# Mus musculus Zfp91 (E3 ubiquitin-protein ligase ZFP91)

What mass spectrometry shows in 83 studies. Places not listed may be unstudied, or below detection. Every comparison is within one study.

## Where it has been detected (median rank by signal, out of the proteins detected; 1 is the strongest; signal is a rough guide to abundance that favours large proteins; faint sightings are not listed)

* nucleus pulposus	no. 1500 of 4300 (1 study)
* NIH-3T3 cells	no. 2700 of 6800 (1 study)
* bone marrow inflammatory monocytes	no. 2800 of 6700 (1 study)
* cerebellum	no. 2700 of 6000 (2 studies, 1200 to 4100)
* forebrain excitatory neurons	no. 2300 of 4700 (1 study)
* immortalized bone marrow-derived macrophages	no. 2500 of 5100 (1 study)
* B16-F10 cells	no. 3100 of 7400 (1 study)
* cytotoxic T cells	no. 2900 of 6600 (1 study)
* lung adenocarcinoma cells	no. 2800 of 5500 (1 study)
* naive CD4+ T cells	no. 2500 of 3800 (1 study)
* glomerulus	no. 3200 of 6200 (2 studies, 2600 to 3800)
* ovary	no. 3500 of 6900 (2 studies, 3400 to 3700)
* retina	no. 3300 of 6100 (5 studies, 2200 to 4100)
* microglia	no. 3500 of 6700 (4 studies, 1600 to 4800)
* LLC cells	no. 3200 of 5500 (1 study)
* colon epithelium (Mus musculus with Citrobacter rodentium)	no. 3500 of 6300 (1 study)
* mIMCD-3 cells	no. 3000 of 4700 (1 study)
* round spermatids	no. 3800 of 7000 (1 study)
* muscle stem cells	no. 3500 of 5900 (2 studies, 3000 to 4100)
* embryonic stem cells	no. 3500 of 5600 (2 studies, 2700 to 4300)
* posterior presomitic mesoderm	no. 4000 of 7400 (1 study)
* anterior presomitic mesoderm	no. 4100 of 7500 (1 study)
* B cells	no. 4100 of 7500 (1 study)
* bone marrow-derived macrophages	no. 4200 of 7800 (1 study)
* MutuDC cells	no. 3800 of 6400 (1 study)
* spinal cord stem cell cultures	no. 3300 of 4900 (1 study)
* colon epithelial cells	no. 4200 of 7700 (1 study)
* BMA3.1A7 cells	no. 3600 of 5500 (1 study)
* Ba/F3 cells	no. 3600 of 5700 (1 study)
* T cells	no. 4000 of 6500 (2 studies, 3600 to 4500)
* blood progenitor cells	no. 4500 of 8300 (1 study)
* AML cells	no. 3800 of 5600 (1 study)
* somites	no. 4400 of 7500 (1 study)
* embryo head	no. 4400 of 7400 (1 study)
* hepatoma cells	no. 4800 of 8600 (1 study)
* CD4+ T cells	no. 4300 of 7100 (2 studies, 4200 to 4500)
* CD8+ T cells	no. 4600 of 7700 (3 studies, 4400 to 5100)
* embryonic fibroblasts	no. 4500 of 7100 (4 studies, 3800 to 4700)
* mast cells	no. 4300 of 6600 (1 study)
* kidney tubules	no. 4400 of 6600 (1 study)
* IMG microglial cells	no. 4800 of 7800 (2 studies, 4500 to 5000)
* pluripotent stem cells	no. 4500 of 7000 (1 study)
* liver	no. 4600 of 7000 (5 studies, 2100 to 5600)
* astrocytes	no. 4300 of 6100 (1 study)
* ML-1 cells	no. 4700 of 7100 (1 study)
* thymus	no. 4900 of 7900 (2 studies, 4600 to 5300)
* activated B cells	no. 5000 of 7800 (2 studies, 4600 to 5300)
* kidney	no. 5300 of 8600 (2 studies, 4500 to 6100)
* brain	no. 5700 of 9700 (2 studies, 5000 to 6400)
* MIN6 cells	no. 5500 of 8300 (1 study)
* glomeruli	no. 6000 of 9700 (1 study)
* spinal cord macrophages	no. 5700 of 8400 (1 study)
* lung	no. 6500 of 9700 (1 study)

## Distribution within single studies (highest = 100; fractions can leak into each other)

* microglia 100, BV-2 cells 16, cultured microglia 8
* fractions of neural stem cells: nucleus 100, whole 51, cytosol 40

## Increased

* primary B cells from mouse lymph nodes, activated in culture | LPS + IL-4 stimulation vs naive | 1.9× (n=3)
* primary B cells from mouse lymph nodes | activated vs naive | 1.9× (n=3)
* B cells purified from lymph nodes of adult C57BL/6 mice | anti-CD40 + IL-4 (40 h) vs naive | 3.7× (n=3)
* B cells purified from lymph nodes of adult C57BL/6 mice | anti-IgM + anti-CD40 + IL-4 (40 h) vs naive | 1.8× (n=3)
* B cells purified from lymph nodes of adult C57BL/6 mice | anti-IgM + IL-4 (40 h) vs naive | 2.8× (n=3)
* EpCAM+ colonic epithelial cells sorted from distal colon of C57BL/6 mice | wild-type C. rodentium-attached cells (6 dpi) vs uninfected | 1.7× (n=3)
* EpCAM+ colonic epithelial cells sorted from distal colon of C57BL/6 mice | CRM12 C. rodentium-attached cells (6 dpi) vs uninfected | 1.5× (n=3)
* mouse embryonic stem cell-derived gastruloids | 120 h vs 0 h | 2.2× (n=3)
* mouse embryonic stem cell-derived gastruloids | 72 h vs 0 h | 2× (n=3)
* mouse embryonic stem cell-derived gastruloids | 96 h vs 0 h | 1.7× (n=3)
* intestinal epithelial cells isolated from the colon of mice | wild-type Citrobacter rodentium infection vs uninfected | 1.4× (n=2)
* sorted male germ cells from mouse testis | zygotene vs leptotene spermatocytes | 2.5× (n=3)
* sorted male germ cells from mouse testis | early diplotene vs late pachytene spermatocytes | 1.9× (n=3)

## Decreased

* sorted CD45-intermediate B220-intermediate IgM-negative pro- and pre-B cell precursors from bone marrow of mice | leukemia with heterozygous mutant IL7R vs control pro/pre-B cells | 1.6× (n=3)
* kidney of C57BL/6J mice | 4 weeks vs 1 week of age | 2.6× (n=10)
* mouse macrophages in culture | Neisseria OMVs (50 µg/mL, 24 h) vs PBS | 2.3× (n=3)
* primary hepatocytes isolated from liver of adult male C57BL/6NTac mice and 2D-cultured vs liver of adult male C57BL/6NTac mice | 24 h 2D culture of primary hepatocytes vs whole liver | 3.1× (n=8)

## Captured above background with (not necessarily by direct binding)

* affinity pull-downs from cultured mouse cells | FUS pull-down vs control pull-down | 3.6× (n=4)
* streptavidin pull-downs of biotinylated proteins from S-phase synchronized mouse NIH3T3 cells | MCM2-TurboID pull-down vs control | quantified only in MCM2 (n=2)
* streptavidin pull-downs of biotinylated proteins from S-phase synchronized mouse NIH3T3 cells | POLE3-TurboID pull-down vs control | quantified only in POLE3 (n=2)
* streptavidin pull-downs of biotinylated proteins from S-phase synchronized mouse NIH3T3 cells | POLE4-TurboID pull-down vs control | quantified only in POLE4 (n=2)
* anti-FLAG pull-downs from testis nuclear extracts of adult mice | Flag-EZH1 pull-down vs untagged control | quantified only in EZH1-Flag (n=3)

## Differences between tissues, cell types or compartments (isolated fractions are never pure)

* mouse neural stem cells | nucleus vs whole cell input | 2× higher (n=4)
* mouse neural stem cells | nucleus vs cytosol | 2.5× higher (n=4)

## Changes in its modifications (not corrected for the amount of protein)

* S86 phosphorylation (Q62511): mouse 3T3-L1 adipocytes differentiated in culture | chronic insulin vs untreated, both insulin-stimulated | 1.9× higher (n=4)